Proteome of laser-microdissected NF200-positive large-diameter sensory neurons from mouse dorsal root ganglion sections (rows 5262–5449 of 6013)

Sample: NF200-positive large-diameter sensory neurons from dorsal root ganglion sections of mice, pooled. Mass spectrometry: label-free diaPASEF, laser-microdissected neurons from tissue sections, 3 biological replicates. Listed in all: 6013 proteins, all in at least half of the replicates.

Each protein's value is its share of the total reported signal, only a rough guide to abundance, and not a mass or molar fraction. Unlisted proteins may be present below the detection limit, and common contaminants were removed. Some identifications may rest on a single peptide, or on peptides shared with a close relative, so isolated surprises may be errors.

{"rank": 5262, "gene_name": "Ppp1r8", "protein_name": "Nuclear inhibitor of protein phosphatase 1", "abundance (ppm)": 16}
{"rank": 5263, "gene_name": "Adar", "protein_name": "Double-stranded RNA-specific adenosine deaminase", "abundance (ppm)": 16}
{"rank": 5264, "gene_name": "Sirt5", "protein_name": "NAD-dependent protein deacylase sirtuin-5, mitochondrial", "abundance (ppm)": 16}
{"rank": 5265, "gene_name": "Arb2a", "protein_name": "Cotranscriptional regulator ARB2A", "abundance (ppm)": 16}
{"rank": 5266, "gene_name": "Casz1", "protein_name": "Zinc finger protein castor homolog 1", "abundance (ppm)": 16}
{"rank": 5267, "gene_name": "Mtm1", "protein_name": "Myotubularin", "abundance (ppm)": 16}
{"rank": 5268, "gene_name": "Krtcap2", "protein_name": "Dolichyl-diphosphooligosaccharide--protein glycosyltransferase subunit KCP2", "abundance (ppm)": 16}
{"rank": 5269, "gene_name": "Cry1/Cry2", "protein_name": "Cryptochrome-1", "abundance (ppm)": 16}
{"rank": 5270, "gene_name": "Pcmtd1", "protein_name": "Protein-L-isoaspartate O-methyltransferase domain-containing protein 1", "abundance (ppm)": 16}
{"rank": 5271, "gene_name": "Ppef1", "protein_name": "Serine/threonine-protein phosphatase with EF-hands 1", "abundance (ppm)": 16}
{"rank": 5272, "gene_name": "Timmdc1", "protein_name": "Complex I assembly factor TIMMDC1, mitochondrial", "abundance (ppm)": 16}
{"rank": 5273, "gene_name": "Abcd4", "protein_name": "Lysosomal cobalamin transporter ABCD4", "abundance (ppm)": 16}
{"rank": 5274, "gene_name": "Ndc1", "protein_name": "Nucleoporin NDC1", "abundance (ppm)": 16}
{"rank": 5275, "gene_name": "Map4k2", "protein_name": "Mitogen-activated protein kinase kinase kinase kinase 2", "abundance (ppm)": 16}
{"rank": 5276, "gene_name": "Inppl1", "protein_name": "Phosphatidylinositol 3,4,5-trisphosphate 5-phosphatase 2", "abundance (ppm)": 16}
{"rank": 5277, "gene_name": "Tmem63c", "protein_name": "Osmosensitive cation channel TMEM63C", "abundance (ppm)": 16}
{"rank": 5278, "gene_name": "Med25", "protein_name": "Mediator of RNA polymerase II transcription subunit 25", "abundance (ppm)": 16}
{"rank": 5279, "gene_name": "Iffo1", "protein_name": "Non-homologous end joining factor IFFO1", "abundance (ppm)": 16}
{"rank": 5280, "gene_name": "Stk4", "protein_name": "Serine/threonine-protein kinase 4", "abundance (ppm)": 16}
{"rank": 5281, "gene_name": "Tmem132e", "protein_name": "Transmembrane protein 132E", "abundance (ppm)": 16}
{"rank": 5282, "gene_name": "Rab8a", "protein_name": "Ras-related protein Rab-8A", "abundance (ppm)": 16}
{"rank": 5283, "gene_name": "Usp48", "protein_name": "Ubiquitin carboxyl-terminal hydrolase 48", "abundance (ppm)": 16}
{"rank": 5284, "gene_name": "C2cd5", "protein_name": "C2 domain-containing protein 5", "abundance (ppm)": 16}
{"rank": 5285, "gene_name": "Bcl2", "protein_name": "Apoptosis regulator Bcl-2", "abundance (ppm)": 16}
{"rank": 5286, "gene_name": "Dner", "protein_name": "Delta and Notch-like epidermal growth factor-related receptor", "abundance (ppm)": 16}
{"rank": 5287, "gene_name": "Jmy", "protein_name": "Junction-mediating and -regulatory protein", "abundance (ppm)": 16}
{"rank": 5288, "gene_name": "Sphkap", "protein_name": "A-kinase anchor protein SPHKAP", "abundance (ppm)": 16}
{"rank": 5289, "gene_name": "Adgrl3", "protein_name": "Adhesion G protein-coupled receptor L3", "abundance (ppm)": 16}
{"rank": 5290, "gene_name": "Pex11b", "protein_name": "Peroxisomal membrane protein 11B", "abundance (ppm)": 16}
{"rank": 5291, "gene_name": "Ddx31", "protein_name": "ATP-dependent DNA helicase DDX31", "abundance (ppm)": 16}
{"rank": 5292, "gene_name": "Smug1", "protein_name": "Single-strand selective monofunctional uracil DNA glycosylase", "abundance (ppm)": 16}
{"rank": 5293, "gene_name": "Gpatch11", "protein_name": "G patch domain-containing protein 11", "abundance (ppm)": 16}
{"rank": 5294, "gene_name": "Lamc3", "protein_name": "Laminin subunit gamma-3", "abundance (ppm)": 16}
{"rank": 5295, "gene_name": "Pde4a/Pde4d", "protein_name": "3',5'-cyclic-AMP phosphodiesterase 4A", "abundance (ppm)": 16}
{"rank": 5296, "gene_name": "Klkb1", "protein_name": "Plasma kallikrein", "abundance (ppm)": 16}
{"rank": 5297, "gene_name": "Nprl2", "protein_name": "GATOR1 complex protein NPRL2", "abundance (ppm)": 16}
{"rank": 5298, "gene_name": "Pitpnb", "protein_name": "Phosphatidylinositol transfer protein beta isoform", "abundance (ppm)": 16}
{"rank": 5299, "gene_name": "Rsrc2", "protein_name": "Arginine/serine-rich coiled-coil protein 2", "abundance (ppm)": 16}
{"rank": 5300, "gene_name": "Cdkn2c", "protein_name": "Cyclin-dependent kinase 4 inhibitor C", "abundance (ppm)": 15}
{"rank": 5301, "gene_name": "Msh6", "protein_name": "DNA mismatch repair protein Msh6", "abundance (ppm)": 15}
{"rank": 5302, "gene_name": "Retreg2", "protein_name": "Reticulophagy regulator 2", "abundance (ppm)": 15}
{"rank": 5303, "gene_name": "Polr3f", "protein_name": "DNA-directed RNA polymerase III subunit RPC6", "abundance (ppm)": 15}
{"rank": 5304, "gene_name": "Igf1r", "protein_name": "Insulin-like growth factor 1 receptor", "abundance (ppm)": 15}
{"rank": 5305, "gene_name": "Fem1b", "protein_name": "Protein fem-1 homolog B", "abundance (ppm)": 15}
{"rank": 5306, "gene_name": "Spock1", "protein_name": "Testican-1", "abundance (ppm)": 15}
{"rank": 5307, "gene_name": "Smad1", "protein_name": "Mothers against decapentaplegic homolog 1", "abundance (ppm)": 15}
{"rank": 5308, "gene_name": "Nelfcd", "protein_name": "Negative elongation factor D", "abundance (ppm)": 15}
{"rank": 5309, "gene_name": "Smad9", "protein_name": "Mothers against decapentaplegic homolog 9", "abundance (ppm)": 15}
{"rank": 5310, "gene_name": "Rbm4b", "protein_name": "RNA-binding protein 4B", "abundance (ppm)": 15}
{"rank": 5311, "gene_name": "Tspan31", "protein_name": "Tetraspanin-31", "abundance (ppm)": 15}
{"rank": 5312, "gene_name": "Mark4", "protein_name": "MAP/microtubule affinity-regulating kinase 4", "abundance (ppm)": 15}
{"rank": 5313, "gene_name": "Arhgap26", "protein_name": "Rho GTPase-activating protein 26", "abundance (ppm)": 15}
{"rank": 5314, "gene_name": "Dicer1", "protein_name": "Endoribonuclease Dicer", "abundance (ppm)": 15}
{"rank": 5315, "gene_name": "Glt28d2", "protein_name": "N-acetylglucosaminyldiphosphodolichol N-acetylglucosaminyltransferase", "abundance (ppm)": 15}
{"rank": 5316, "gene_name": "Irak1", "protein_name": "Interleukin-1 receptor-associated kinase 1", "abundance (ppm)": 15}
{"rank": 5317, "gene_name": "Caprin2", "protein_name": "Caprin-2", "abundance (ppm)": 15}
{"rank": 5318, "gene_name": "Ppp1r11", "protein_name": "E3 ubiquitin-protein ligase PPP1R11", "abundance (ppm)": 15}
{"rank": 5319, "gene_name": "Lztr1", "protein_name": "Leucine-zipper-like transcriptional regulator 1", "abundance (ppm)": 15}
{"rank": 5320, "gene_name": "Tmem87b", "protein_name": "Transmembrane protein 87B", "abundance (ppm)": 15}
{"rank": 5321, "gene_name": "Vav2", "protein_name": "Guanine nucleotide exchange factor VAV2", "abundance (ppm)": 15}
{"rank": 5322, "gene_name": "Nqo1", "protein_name": "NAD(P)H dehydrogenase [quinone] 1", "abundance (ppm)": 15}
{"rank": 5323, "gene_name": "Kxd1", "protein_name": "KxDL motif-containing protein 1", "abundance (ppm)": 15}
{"rank": 5324, "gene_name": "Pikfyve", "protein_name": "1-phosphatidylinositol 3-phosphate 5-kinase", "abundance (ppm)": 15}
{"rank": 5325, "gene_name": "Ppp1r9a", "protein_name": "Neurabin I", "abundance (ppm)": 15}
{"rank": 5326, "gene_name": "Fundc1", "protein_name": "FUN14 domain-containing protein 1", "abundance (ppm)": 15}
{"rank": 5327, "gene_name": "Rsrc1", "protein_name": "Serine/Arginine-related protein 53", "abundance (ppm)": 15}
{"rank": 5328, "gene_name": "Cyth3", "protein_name": "Cytohesin-3", "abundance (ppm)": 15}
{"rank": 5329, "gene_name": "Atxn3", "protein_name": "Ataxin-3", "abundance (ppm)": 15}
{"rank": 5330, "gene_name": "Scn9a", "protein_name": "Sodium channel protein type 9 subunit alpha", "abundance (ppm)": 15}
{"rank": 5331, "gene_name": "Fmod", "protein_name": "Fibromodulin", "abundance (ppm)": 15}
{"rank": 5332, "gene_name": "Med30", "protein_name": "Mediator of RNA polymerase II transcription subunit 30", "abundance (ppm)": 15}
{"rank": 5333, "gene_name": "Ntpcr", "protein_name": "Cancer-related nucleoside-triphosphatase homolog", "abundance (ppm)": 15}
{"rank": 5334, "gene_name": "Nrip2", "protein_name": "Nuclear receptor-interacting protein 2", "abundance (ppm)": 15}
{"rank": 5335, "gene_name": "Mkln1", "protein_name": "Muskelin", "abundance (ppm)": 15}
{"rank": 5336, "gene_name": "Polb", "protein_name": "DNA polymerase beta", "abundance (ppm)": 15}
{"rank": 5337, "gene_name": "Ppp1r1b", "protein_name": "Protein phosphatase 1 regulatory subunit 1B", "abundance (ppm)": 15}
{"rank": 5338, "gene_name": "Fkbp10", "protein_name": "Peptidyl-prolyl cis-trans isomerase FKBP10", "abundance (ppm)": 15}
{"rank": 5339, "gene_name": "Fgfr1", "protein_name": "Fibroblast growth factor receptor 1", "abundance (ppm)": 15}
{"rank": 5340, "gene_name": "Crebbp", "protein_name": "Histone lysine acetyltransferase CREBBP", "abundance (ppm)": 15}
{"rank": 5341, "gene_name": "Rsf1", "protein_name": "Remodeling and spacing factor 1", "abundance (ppm)": 15}
{"rank": 5342, "gene_name": "Prcc", "protein_name": "Papillary Renal Cell carcinoma (Translocation-associated)", "abundance (ppm)": 15}
{"rank": 5343, "gene_name": "Antkmt", "protein_name": "Adenine nucleotide translocase lysine N-methyltransferase", "abundance (ppm)": 15}
{"rank": 5344, "gene_name": "Sike1", "protein_name": "Suppressor of IKBKE 1", "abundance (ppm)": 15}
{"rank": 5345, "gene_name": "Foxo3", "protein_name": "Forkhead box protein O3", "abundance (ppm)": 15}
{"rank": 5346, "gene_name": "Hikeshi", "protein_name": "Protein Hikeshi", "abundance (ppm)": 15}
{"rank": 5347, "gene_name": "Smg9", "protein_name": "Nonsense-mediated mRNA decay factor SMG9", "abundance (ppm)": 15}
{"rank": 5348, "gene_name": "Birc2", "protein_name": "Baculoviral IAP repeat-containing protein 2", "abundance (ppm)": 15}
{"rank": 5349, "gene_name": "Mnat1", "protein_name": "CDK-activating kinase assembly factor MAT1", "abundance (ppm)": 15}
{"rank": 5350, "gene_name": "Ecm1", "protein_name": "Extracellular matrix protein 1", "abundance (ppm)": 15}
{"rank": 5351, "gene_name": "Krit1", "protein_name": "Krev interaction trapped protein 1", "abundance (ppm)": 15}
{"rank": 5352, "gene_name": "Lig3", "protein_name": "DNA ligase 3", "abundance (ppm)": 15}
{"rank": 5353, "gene_name": "Cnot7", "protein_name": "CCR4-NOT transcription complex subunit 7", "abundance (ppm)": 15}
{"rank": 5354, "gene_name": "Gpalpp1", "protein_name": "GPALPP motifs-containing protein 1", "abundance (ppm)": 15}
{"rank": 5355, "gene_name": "Myl6b", "protein_name": "Myosin light chain 6B", "abundance (ppm)": 15}
{"rank": 5356, "gene_name": "Grm7", "protein_name": "Metabotropic glutamate receptor 7", "abundance (ppm)": 15}
{"rank": 5357, "gene_name": "Ttc9b", "protein_name": "Tetratricopeptide repeat protein 9B", "abundance (ppm)": 15}
{"rank": 5358, "gene_name": "Ints9", "protein_name": "Integrator complex subunit 9", "abundance (ppm)": 15}
{"rank": 5359, "gene_name": "Pstpip2", "protein_name": "Proline-serine-threonine phosphatase-interacting protein 2", "abundance (ppm)": 15}
{"rank": 5360, "gene_name": "Ptprn", "protein_name": "Receptor-type tyrosine-protein phosphatase-like N", "abundance (ppm)": 15}
{"rank": 5361, "gene_name": "Myo10", "protein_name": "Unconventional myosin-X", "abundance (ppm)": 15}
{"rank": 5362, "gene_name": "Pon1", "protein_name": "Serum paraoxonase/arylesterase 1", "abundance (ppm)": 15}
{"rank": 5363, "gene_name": "Trappc14", "protein_name": "Trafficking protein particle complex subunit 14", "abundance (ppm)": 15}
{"rank": 5364, "gene_name": "Pars2", "protein_name": "Probable proline--tRNA ligase, mitochondrial", "abundance (ppm)": 15}
{"rank": 5365, "gene_name": "Tsc1", "protein_name": "Hamartin", "abundance (ppm)": 15}
{"rank": 5366, "gene_name": "Bbs7", "protein_name": "BBSome complex member BBS7", "abundance (ppm)": 15}
{"rank": 5367, "gene_name": "Snx13", "protein_name": "Sorting nexin-13", "abundance (ppm)": 15}
{"rank": 5368, "gene_name": "Noa1", "protein_name": "Nitric oxide-associated protein 1", "abundance (ppm)": 15}
{"rank": 5369, "gene_name": "B3gnt8", "protein_name": "UDP-GlcNAc:betaGal beta-1,3-N-acetylglucosaminyltransferase 8", "abundance (ppm)": 15}
{"rank": 5370, "gene_name": "Entrep3", "protein_name": "Protein ENTREP3", "abundance (ppm)": 15}
{"rank": 5371, "gene_name": "Tmem41a", "protein_name": "Transmembrane protein 41A", "abundance (ppm)": 15}
{"rank": 5372, "gene_name": "Dhx38", "protein_name": "RNA helicase", "abundance (ppm)": 15}
{"rank": 5373, "gene_name": "Rragb", "protein_name": "Ras-related GTP-binding protein B", "abundance (ppm)": 15}
{"rank": 5374, "gene_name": "Peak1", "protein_name": "Inactive tyrosine-protein kinase PEAK1", "abundance (ppm)": 15}
{"rank": 5375, "gene_name": "Limd1", "protein_name": "LIM domain-containing protein 1", "abundance (ppm)": 15}
{"rank": 5376, "gene_name": "Plekha7", "protein_name": "Pleckstrin homology domain-containing family A member 7", "abundance (ppm)": 15}
{"rank": 5377, "gene_name": "Cbx4", "protein_name": "E3 SUMO-protein ligase CBX4", "abundance (ppm)": 15}
{"rank": 5378, "gene_name": "Ercc2", "protein_name": "General transcription and DNA repair factor IIH helicase subunit XPD", "abundance (ppm)": 15}
{"rank": 5379, "gene_name": "Naalad2", "protein_name": "N-acetylated-alpha-linked acidic dipeptidase 2", "abundance (ppm)": 15}
{"rank": 5380, "gene_name": "Ccdc160", "protein_name": "Coiled-coil domain-containing protein 160", "abundance (ppm)": 15}
{"rank": 5381, "gene_name": "Apobec2", "protein_name": "C->U-editing enzyme APOBEC-2", "abundance (ppm)": 15}
{"rank": 5382, "gene_name": "Pcyt1b", "protein_name": "Choline-phosphate cytidylyltransferase B", "abundance (ppm)": 14}
{"rank": 5383, "gene_name": "Abi3bp", "protein_name": "ABI family member 3 binding protein", "abundance (ppm)": 14}
{"rank": 5384, "gene_name": "Pkd2", "protein_name": "Polycystin-2", "abundance (ppm)": 14}
{"rank": 5385, "gene_name": "Arhgef10", "protein_name": "Rho guanine nucleotide exchange factor 10", "abundance (ppm)": 14}
{"rank": 5386, "gene_name": "Adam9", "protein_name": "Disintegrin and metalloproteinase domain-containing protein 9", "abundance (ppm)": 14}
{"rank": 5387, "gene_name": "Itga2", "protein_name": "Integrin alpha-2", "abundance (ppm)": 14}
{"rank": 5388, "gene_name": "Rbbp6", "protein_name": "E3 ubiquitin-protein ligase RBBP6", "abundance (ppm)": 14}
{"rank": 5389, "gene_name": "P01654", "protein_name": "Ig kappa chain V-III region PC 2880/PC 1229", "abundance (ppm)": 14}
{"rank": 5390, "gene_name": "Polr1d", "protein_name": "DNA-directed RNA polymerases I and III subunit RPAC2", "abundance (ppm)": 14}
{"rank": 5391, "gene_name": "Ube2f", "protein_name": "NEDD8-conjugating enzyme UBE2F", "abundance (ppm)": 14}
{"rank": 5392, "gene_name": "Tmco3", "protein_name": "Transmembrane and coiled-coil domain-containing protein 3", "abundance (ppm)": 14}
{"rank": 5393, "gene_name": "Rnf146", "protein_name": "E3 ubiquitin-protein ligase RNF146", "abundance (ppm)": 14}
{"rank": 5394, "gene_name": "Cdc23", "protein_name": "Cell division cycle protein 23 homolog", "abundance (ppm)": 14}
{"rank": 5395, "gene_name": "Sv2a", "protein_name": "Synaptic vesicle glycoprotein 2A", "abundance (ppm)": 14}
{"rank": 5396, "gene_name": "Kctd9", "protein_name": "BTB/POZ domain-containing protein KCTD9", "abundance (ppm)": 14}
{"rank": 5397, "gene_name": "Sumf1", "protein_name": "Formylglycine-generating enzyme", "abundance (ppm)": 14}
{"rank": 5398, "gene_name": "Ptcd2", "protein_name": "Pentatricopeptide repeat-containing protein 2, mitochondrial", "abundance (ppm)": 14}
{"rank": 5399, "gene_name": "Ccnk", "protein_name": "Cyclin-K", "abundance (ppm)": 14}
{"rank": 5400, "gene_name": "Rusc1", "protein_name": "AP-4 complex accessory subunit RUSC1", "abundance (ppm)": 14}
{"rank": 5401, "gene_name": "Arrdc1", "protein_name": "Arrestin domain-containing protein 1", "abundance (ppm)": 14}
{"rank": 5402, "gene_name": "L2hgdh", "protein_name": "L-2-hydroxyglutarate dehydrogenase, mitochondrial", "abundance (ppm)": 14}
{"rank": 5403, "gene_name": "Tbpl1", "protein_name": "TATA box-binding protein-like 1", "abundance (ppm)": 14}
{"rank": 5404, "gene_name": "Appl2", "protein_name": "DCC-interacting protein 13-beta", "abundance (ppm)": 14}
{"rank": 5405, "gene_name": "Cdc123", "protein_name": "Translation initiation factor eIF2 assembly protein", "abundance (ppm)": 14}
{"rank": 5406, "gene_name": "Dmac1", "protein_name": "Distal membrane-arm assembly complex protein 1", "abundance (ppm)": 14}
{"rank": 5407, "gene_name": "Ndufa11", "protein_name": "NADH dehydrogenase [ubiquinone] 1 alpha subcomplex subunit 11", "abundance (ppm)": 14}
{"rank": 5408, "gene_name": "Saal1", "protein_name": "Protein SAAL1", "abundance (ppm)": 14}
{"rank": 5409, "gene_name": "Tmem165", "protein_name": "Putative divalent cation/proton antiporter TMEM165", "abundance (ppm)": 14}
{"rank": 5410, "gene_name": "Oasl1", "protein_name": "2'-5'-oligoadenylate synthase-like protein 1", "abundance (ppm)": 14}
{"rank": 5411, "gene_name": "Stk11ip", "protein_name": "Serine/threonine-protein kinase 11-interacting protein", "abundance (ppm)": 14}
{"rank": 5412, "gene_name": "Dcp1a", "protein_name": "mRNA-decapping enzyme 1A", "abundance (ppm)": 14}
{"rank": 5413, "gene_name": "Ccdc126", "protein_name": "Coiled-coil domain-containing protein 126", "abundance (ppm)": 14}
{"rank": 5414, "gene_name": "Cerk", "protein_name": "Ceramide kinase", "abundance (ppm)": 14}
{"rank": 5415, "gene_name": "Rfc4", "protein_name": "Replication factor C subunit 4", "abundance (ppm)": 14}
{"rank": 5416, "gene_name": "Dock1", "protein_name": "Dedicator of cytokinesis protein 1", "abundance (ppm)": 14}
{"rank": 5417, "gene_name": "Trex1", "protein_name": "Three-prime repair exonuclease 1", "abundance (ppm)": 14}
{"rank": 5418, "gene_name": "Ppil4", "protein_name": "Peptidyl-prolyl cis-trans isomerase-like 4", "abundance (ppm)": 14}
{"rank": 5419, "gene_name": "Golph3l", "protein_name": "Golgi phosphoprotein 3-like", "abundance (ppm)": 14}
{"rank": 5420, "gene_name": "Ankrd27", "protein_name": "Ankyrin repeat domain-containing protein 27", "abundance (ppm)": 14}
{"rank": 5421, "gene_name": "Celf4", "protein_name": "CUGBP Elav-like family member 4", "abundance (ppm)": 14}
{"rank": 5422, "gene_name": "Igsf11", "protein_name": "Immunoglobulin superfamily member 11", "abundance (ppm)": 14}
{"rank": 5423, "gene_name": "Med1", "protein_name": "Mediator of RNA polymerase II transcription subunit 1", "abundance (ppm)": 14}
{"rank": 5424, "gene_name": "Nek3", "protein_name": "Serine/threonine-protein kinase Nek3", "abundance (ppm)": 14}
{"rank": 5425, "gene_name": "Pon3", "protein_name": "Serum paraoxonase/lactonase 3", "abundance (ppm)": 14}
{"rank": 5426, "gene_name": "Prodh", "protein_name": "Proline dehydrogenase 1, mitochondrial", "abundance (ppm)": 14}
{"rank": 5427, "gene_name": "Ctdsp1", "protein_name": "Carboxy-terminal domain RNA polymerase II polypeptide A small phosphatase 1", "abundance (ppm)": 14}
{"rank": 5428, "gene_name": "Mettl15", "protein_name": "12S rRNA N(4)-cytidine methyltransferase METTL15", "abundance (ppm)": 14}
{"rank": 5429, "gene_name": "Smn1", "protein_name": "Survival motor neuron protein", "abundance (ppm)": 14}
{"rank": 5430, "gene_name": "Maged2", "protein_name": "MAGE family member D2", "abundance (ppm)": 14}
{"rank": 5431, "gene_name": "Hecw2", "protein_name": "E3 ubiquitin-protein ligase HECW2", "abundance (ppm)": 14}
{"rank": 5432, "gene_name": "Adh1", "protein_name": "Alcohol dehydrogenase 1", "abundance (ppm)": 14}
{"rank": 5433, "gene_name": "Ptpn3", "protein_name": "Tyrosine-protein phosphatase non-receptor type 3", "abundance (ppm)": 14}
{"rank": 5434, "gene_name": "Ring1", "protein_name": "E3 ubiquitin-protein ligase RING1", "abundance (ppm)": 14}
{"rank": 5435, "gene_name": "Iqsec3", "protein_name": "IQ motif and SEC7 domain-containing protein 3", "abundance (ppm)": 14}
{"rank": 5436, "gene_name": "Gnl3", "protein_name": "Guanine nucleotide-binding protein-like 3", "abundance (ppm)": 14}
{"rank": 5437, "gene_name": "Hmgcl", "protein_name": "Hydroxymethylglutaryl-CoA lyase, mitochondrial", "abundance (ppm)": 14}
{"rank": 5438, "gene_name": "Psd3", "protein_name": "PH and SEC7 domain-containing protein 3", "abundance (ppm)": 14}
{"rank": 5439, "gene_name": "Gpatch8", "protein_name": "G patch domain-containing protein 8", "abundance (ppm)": 14}
{"rank": 5440, "gene_name": "Dusp28", "protein_name": "Dual specificity phosphatase 28", "abundance (ppm)": 14}
{"rank": 5441, "gene_name": "Tmsb15b1", "protein_name": "Thymosin beta", "abundance (ppm)": 14}
{"rank": 5442, "gene_name": "Ltbp4", "protein_name": "Latent-transforming growth factor beta-binding protein 4", "abundance (ppm)": 14}
{"rank": 5443, "gene_name": "Siglec1", "protein_name": "Sialoadhesin", "abundance (ppm)": 14}
{"rank": 5444, "gene_name": "Abca9", "protein_name": "ATP-binding cassette sub-family A member 9", "abundance (ppm)": 14}
{"rank": 5445, "gene_name": "Epb41", "protein_name": "Protein 4.1", "abundance (ppm)": 14}
{"rank": 5446, "gene_name": "Plcxd3", "protein_name": "PI-PLC X domain-containing protein 3", "abundance (ppm)": 14}
{"rank": 5447, "gene_name": "F3", "protein_name": "Tissue factor", "abundance (ppm)": 14}
{"rank": 5448, "gene_name": "Mal2", "protein_name": "Protein MAL2", "abundance (ppm)": 14}
{"rank": 5449, "gene_name": "Med27", "protein_name": "Mediator of RNA polymerase II transcription subunit 27", "abundance (ppm)": 14}